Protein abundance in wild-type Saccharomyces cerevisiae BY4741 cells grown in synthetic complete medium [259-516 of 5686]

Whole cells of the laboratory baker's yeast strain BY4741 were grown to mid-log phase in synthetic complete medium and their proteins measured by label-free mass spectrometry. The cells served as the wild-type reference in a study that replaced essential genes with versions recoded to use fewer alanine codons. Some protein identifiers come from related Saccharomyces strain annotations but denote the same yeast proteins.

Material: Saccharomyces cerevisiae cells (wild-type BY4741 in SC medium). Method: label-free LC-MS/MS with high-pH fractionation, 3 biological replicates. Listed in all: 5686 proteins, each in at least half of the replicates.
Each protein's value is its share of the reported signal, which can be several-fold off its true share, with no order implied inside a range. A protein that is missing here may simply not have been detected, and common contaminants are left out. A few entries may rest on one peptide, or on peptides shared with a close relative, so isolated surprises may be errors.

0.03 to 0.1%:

| Gene name | Name |
| --- | --- |
| ABP1 | Actin-binding protein |
| ACS2 | Acetyl-coenzyme A synthetase 2 |
| ACS2_2 | Acetyl-coenzyme A synthetase |
| ADO1 | Adenosine kinase |
| ALA1 | Alanine--tRNA ligase, mitochondrial |
| APL5 | AP-3 complex subunit delta |
| ARC1 | tRNA-aminoacylation cofactor ARC1 |
| ARC1_2 | G4 quadruplex nucleic acid binding protein |
| ARG1 | Argininosuccinate synthase |
| ARO1 | Pentafunctional AROM polypeptide |
| ARO2 | Chorismate synthase ARO2 |
| ARO4 | Phospho-2-dehydro-3-deoxyheptonate aldolase, tyrosine-inhibited |
| ARO8 | Aromatic/aminoadipate aminotransferase 1 |
| ASN1_2 | asparagine synthase (glutamine-hydrolyzing) |
| ASN2 | Asparagine synthetase [glutamine-hydrolyzing] 2 |
| ATG13 | Autophagy-related protein 13 |
| ATP1 | ATP synthase subunit alpha, mitochondrial |
| AWRI1631_123370 | Aconitate hydratase, mitochondrial |
| AWRI1631_124050 | YLR380Wp-like protein |
| AWRI1631_133550 | GMP synthase (glutamine-hydrolyzing) |
| AWRI1631_161460 | RNA helicase |
| AWRI1631_162290 | YPL036Wp-like protein |
| AWRI1631_21600 | YBR072Wp-like protein |
| BAT1 | Branched-chain-amino-acid aminotransferase, mitochondrial |
| BAT1_2 | Branched-chain-amino-acid aminotransferase |
| bgl2 | glucan 1,3-beta-glucosidase |
| BMH2 | Protein BMH2 |
| CAM1 | Elongation factor 1-gamma 1 |
| CBF5_2 | H/ACA ribonucleoprotein complex subunit CBF5 |
| CCT7 | T-complex protein 1 subunit eta |
| CDC33 | Eukaryotic translation initiation factor 4E |
| CDC39 | General negative regulator of transcription subunit 1 |
| CDC48 | Cell division control protein 48 |
| CDC48_2 | AAA ATPase cdc48 |
| CDC60 | Leucine--tRNA ligase, cytoplasmic |
| CEX1 | Cytoplasmic export protein 1 |
| CKB2 | Casein kinase II subunit beta' |
| CMD1 | Calmodulin |
| CPA2 | Carbamoyl phosphate synthase arginine-specific large chain |
| CPR6 | Peptidyl-prolyl cis-trans isomerase CPR6 |
| CPS1 | Carboxypeptidase S |
| CYR1_2 | Adenylate cyclase |
| CYS3 | Cystathionine gamma-lyase |
| CYS4 | Cystathionine beta-synthase |
| CYS4_2 | Cystathionine beta-synthase |
| DED1 | ATP-dependent RNA helicase DED1 |
| DED81 | Asparagine--tRNA ligase, cytoplasmic |
| DED81_2 | Asparagine--tRNA ligase, cytoplasmic |
| DLD3 | D-2-hydroxyglutarate--pyruvate transhydrogenase DLD3 |
| DPS1 | Aspartate--tRNA ligase, cytoplasmic |
| EC1118_1O4_1178g | Glycerol-3-phosphate dehydrogenase [NAD(+)] |
| ERG10 | Acetyl-CoA acetyltransferase |
| ERG13_2 | Hydroxymethylglutaryl-CoA synthase |
| ERG20_1 | Farnesyl pyrophosphate synthase |
| FBP1 | Fructose-1,6-bisphosphatase |
| FPR2 | Peptidyl-prolyl cis-trans isomerase FPR2 |
| FRS1 | Phenylalanine--tRNA ligase beta subunit |
| FUR1 | Uracil phosphoribosyltransferase |
| GLK1 | Glucokinase-1 |
| GLN1 | Glutamine synthetase |
| GPD1_2 | Glycerol-3-phosphate dehydrogenase [NAD(+)] |
| GRS1 | Glycine--tRNA ligase 1, mitochondrial |
| GTR1 | GTP-binding protein GTR1 |
| GUA1 | GMP synthase [glutamine-hydrolyzing] |
| GUK1 | Guanylate kinase |
| HHT1 | Histone H3 |
| HIS3 | Imidazoleglycerol-phosphate dehydratase |
| HOM2 | Aspartate-semialdehyde dehydrogenase |
| HRI1 | Protein HRI1 |
| HSP10 | 10 kDa heat shock protein, mitochondrial |
| HSU1 | Homocysteine/cysteine synthase |
| HXK1 | Phosphotransferase |
| HXT3 | Low-affinity glucose transporter HXT3 |
| ILS1 | Isoleucine--tRNA ligase, cytoplasmic |
| ILS1_2 | Isoleucine--tRNA ligase, cytoplasmic |
| ILV3_1 | dihydroxy-acid dehydratase |
| IMD | Inosine-5'-monophosphate dehydrogenase |
| IMD4 | Inosine-5'-monophosphate dehydrogenase 4 |
| K7_HNT1 | Adenosine 5'-monophosphoramidase HNT1 |
| KAP123 | Importin subunit beta-4 |
| KRS1 | Lysine--tRNA ligase, cytoplasmic |
| LAA1 | AP-1 accessory protein LAA1 |
| LAT1 | Dihydrolipoyllysine-residue acetyltransferase component of pyruvate dehydrogenase complex, mitochondrial |
| LEU9_3 | 2-isopropylmalate synthase |
| LIA1 | Deoxyhypusine hydroxylase |
| LSP1 | Sphingolipid long chain base-responsive protein LSP1 |
| MBF1 | Multiprotein-bridging factor 1 |
| MDH3 | Malate dehydrogenase, peroxisomal |
| MDN1_2 | Midasin |
| MEX67 | mRNA export factor MEX67 |
| MIS1_2 | Mitochondrial C1-tetrahydrofolate synthase |
| NMA111 | Pro-apoptotic serine protease NMA111 |
| NOP1 | rRNA 2'-O-methyltransferase fibrillarin |
| NOP56 | Nucleolar protein 56 |
| NOP58 | Nucleolar protein 58 |
| NPL3 | Serine/arginine (SR)-type shuttling mRNA binding protein NPL3 |
| NTF2 | Nuclear transport factor 2 |
| OLA1 | Obg-like ATPase 1 |
| PAA1 | Polyamine N-acetyltransferase 1 |
| PDA1 | Pyruvate dehydrogenase E1 component subunit alpha, mitochondrial |
| PDB1 | Pyruvate dehydrogenase E1 component subunit beta, mitochondrial |
| PDI1 | Protein disulfide-isomerase |
| PEP3 | Vacuolar membrane protein PEP3 |
| PFK1 | ATP-dependent 6-phosphofructokinase |
| PGA3 | Plasma membrane-associated coenzyme Q6 reductase PGA3 |
| PIL1 | Sphingolipid long chain base-responsive protein PIL1 |
| PMA1 | Plasma membrane ATPase 1 |
| PRE5 | Proteasome subunit alpha type-6 |
| PRO2 | Gamma-glutamyl phosphate reductase |
| PSA1 | Mannose-1-phosphate guanyltransferase |
| PST2 | Protoplast secreted protein 2 |
| PYC2_2 | Pyruvate carboxylase |
| RAD23 | UV excision repair protein RAD23 |
| RCN2 | Regulator of calcineurin 2 |
| RMT2 | Protein arginine N-methyltransferase 2 |
| RNR2 | Ribonucleoside-diphosphate reductase small chain 1 |
| RNR4 | Ribonucleoside-diphosphate reductase small chain 2 |
| RPL33B | Large ribosomal subunit protein eL33B |
| RPL37B_2 | Ribosomal protein L37 |
| RPL43A | Large ribosomal subunit protein eL43A |
| RPN6 | 26S proteasome regulatory subunit RPN6 |
| RPO41_2 | DNA-directed RNA polymerase |
| RTN1 | Reticulon-like protein 1 |
| SAR1 | Small COPII coat GTPase SAR1 |
| SBA1 | Co-chaperone protein SBA1 |
| SBP1 | Single-stranded nucleic acid-binding protein |
| SCJ1 | DnaJ-related protein SCJ1 |
| SCP160 | Protein SCP160 |
| SCY_1204 | Uncharacterized protein |
| SEC26 | Coatomer subunit beta |
| SEC53 | Phosphomannomutase |
| SEC61 | Protein transport protein SEC61 |
| SEC72 | Translocation protein SEC72 |
| SER1_2 | Phosphoserine aminotransferase |
| SET2 | Histone-lysine N-methyltransferase, H3 lysine-36 specific |
| SHM1 | Serine hydroxymethyltransferase, mitochondrial |
| SMT3 | Ubiquitin-like protein SMT3 |
| SOD2 | Superoxide dismutase [Mn], mitochondrial |
| SPE3 | Spermidine synthase SPE3 |
| SPN1 | Transcription factor SPN1 |
| SUB2 | ATP-dependent RNA helicase SUB2 |
| SUI1 | Eukaryotic translation initiation factor eIF-1 |
| THS1 | Threonine--tRNA ligase, cytoplasmic |
| TIF3 | Eukaryotic translation initiation factor 4B |
| TIF34 | Eukaryotic translation initiation factor 3 subunit I |
| TPA1 | Prolyl 3,4-dihydroxylase TPA1 |
| TPM1 | Tropomyosin-1 |
| TRM1 | tRNA (guanine(26)-N(2))-dimethyltransferase, mitochondrial |
| TRP5 | Tryptophan synthase |
| TRR1 | Thioredoxin reductase 1 |
| TRZ1 | Ribonuclease Z |
| TY1A-LR4 | Transposon Ty1-LR4 Gag polyprotein |
| UGP1 | UTP--glucose-1-phosphate uridylyltransferase |
| UGP1_2 | UTP--glucose-1-phosphate uridylyltransferase |
| URA2 | Multifunctional protein URA2 |
| VAS1_2 | Valine--tRNA ligase, mitochondrial |
| VIN7_0631 | homocitrate synthase |
| VIN7_10309 | Aspartate protease |
| VIN7_10583 | Tif3p |
| VIN7_1884 | Valine--tRNA ligase, mitochondrial |
| VIN7_3303 | diphthine methyl ester synthase |
| VIN7_3510 | Coronin |
| VIN7_5057 | Histidine--tRNA ligase, mitochondrial |
| VIN7_5500 | ADP/ATP translocase |
| VIN7_5751 | Phospho-2-dehydro-3-deoxyheptonate aldolase |
| VIN7_5815 | Protein disulfide-isomerase |
| VIN7_5816 | Phosphotransferase |
| VIN7_5884 | Threonine synthase |
| VIN7_5979 | V-type proton ATPase catalytic subunit A |
| VIN7_5990 | Glutamate synthase [NADH] |
| VIN7_6147 | serine--tRNA ligase |
| VIN7_6293 | ATP-dependent RNA helicase |
| VIN7_6561 | S-adenosylmethionine synthase |
| VIN7_6609 | low-specificity L-threonine aldolase |
| VIN7_6681 | Arb1p |
| VIN7_7299 | Cystathionine beta-synthase |
| VIN7_7319 | Atf2p |
| VIN7_7637 | NADPH dehydrogenase |
| VIN7_8137 | ATP synthase subunit beta |
| VIN7_8154 | Homoserine dehydrogenase |
| VIN7_8536 | Hsp104p |
| VIN7_9257 | ATP-dependent 6-phosphofructokinase |
| VIN7_9752 | Hrp1p |
| VIN7_9868 | Sgt2p |
| VMA1 | V-type proton ATPase catalytic subunit A |
| VMA4 | V-type proton ATPase subunit E |
| VMA5 | V-type proton ATPase subunit C |
| VPS30 | Vacuolar protein sorting-associated protein 30 |
| YDJ1 | Mitochondrial protein import protein MAS5 |
| YDL085C-A | SERF-like protein YDL085C-A |
| YDL124W | NADPH-dependent alpha-keto amide reductase |
| YDR341C | Arginine--tRNA ligase, cytoplasmic |
| YMR099C | Glucose-6-phosphate 1-epimerase |
| YNL134C | Uncharacterized protein YNL134C |
| YRA1 | RNA annealing protein YRA1 |
| YRB1 | Ran-specific GTPase-activating protein 1 |
| YRF1-1 | Y' element ATP-dependent helicase protein 1 copy 1 |
| ZUO1 | Zuotin |

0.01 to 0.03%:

| Symbol | Description |
| --- | --- |
| AAH1 | Adenine deaminase |
| AAT2 | Aspartate aminotransferase, cytoplasmic |
| APT1 | Adenine phosphoribosyltransferase 1 |
| ASN1 | Asparagine synthetase [glutamine-hydrolyzing] 1 |
| AWRI1631_101730 | non-chaperonin molecular chaperone ATPase |
| CAJ1 | Protein CAJ1 |
| CBR1 | NADH-cytochrome b5 reductase 1 |
| CCT3 | T-complex protein 1 subunit gamma |
| CIT1 | Citrate synthase, mitochondrial |
| CPR5_2 | Peptidyl-prolyl cis-trans isomerase |
| CSE1 | Importin alpha re-exporter |
| DPM1 | Dolichol-phosphate mannosyltransferase |
| ERG6 | Sterol 24-C-methyltransferase ERG6 |
| FAA1_2 | Long-chain-fatty-acid--CoA ligase 1 |
| FRS2 | Phenylalanine--tRNA ligase alpha subunit |
| GCD11 | Eukaryotic translation initiation factor 2 subunit gamma |
| GET3 | ATPase GET3 |
| GPD1 | Glycerol-3-phosphate dehydrogenase [NAD(+)] 1 |
| HYR1 | Glutathione peroxidase-like peroxiredoxin HYR1 |
| IDP1 | Isocitrate dehydrogenase [NADP], mitochondrial |
| ILV6 | Acetolactate synthase small subunit, mitochondrial |
| IMD3 | Inosine-5'-monophosphate dehydrogenase 3 |
| KAR2 | Endoplasmic reticulum chaperone BiP |
| NUP188 | Nucleoporin NUP188 |
| PUB1 | Nuclear and cytoplasmic polyadenylated RNA-binding protein PUB1 |
| RBG1 | Ribosome-interacting GTPase 1 |
| RMD8 | Sporulation protein RMD8 |
| RPS30A | Small ribosomal subunit protein eS30A |
| SCS2 | Vesicle-associated membrane protein-associated protein SCS2 |
| SDS24 | Protein SDS24 |
| SEC14 | SEC14 cytosolic factor |
| SKI2_2 | RNA helicase |
| SNU13 | 13 kDa ribonucleoprotein-associated protein |
| SSB1 | Ribosome-associated molecular chaperone SSB1 |
| SSE2 | Heat shock protein homolog SSE2 |
| THR1 | Homoserine kinase |
| THR4 | Threonine synthase |
| TRP3 | Multifunctional tryptophan biosynthesis protein |
| TRR2_2 | Thioredoxin reductase |
| TUB2 | Tubulin beta chain |
| TUF1 | Elongation factor Tu, mitochondrial |
| TYS1 | Tyrosine--tRNA ligase, cytoplasmic |
| UBC4 | Ubiquitin-conjugating enzyme E2 4 |
| URA4 | Dihydroorotase |
| URA5 | Orotate phosphoribosyltransferase 1 |
| VAR1 | Small ribosomal subunit protein uS3m |
| VIN7_0585 | homocitrate synthase |
| VIN7_10480 | Glutamine synthetase |
| VIN7_4686 | YOR285W-like protein |
| VIN7_5463 | Isoleucine--tRNA ligase, cytoplasmic |
| VIN7_5721 | Pyruvate carboxylase |
| VIN7_7477 | Superoxide dismutase |
| VIN7_7532 | Deoxyhypusine synthase |
| VIN7_7781 | Gvp36p |
| VIN7_9141 | Sec14p |
| VIN7_9411 | Coatomer subunit gamma |
| YKL107W | Uncharacterized oxidoreductase YKL107W |
| YLR179C | Uncharacterized protein YLR179C |
| YMR226C | NADP-dependent 3-hydroxy acid dehydrogenase |
| YNL208W | Uncharacterized protein YNL208W |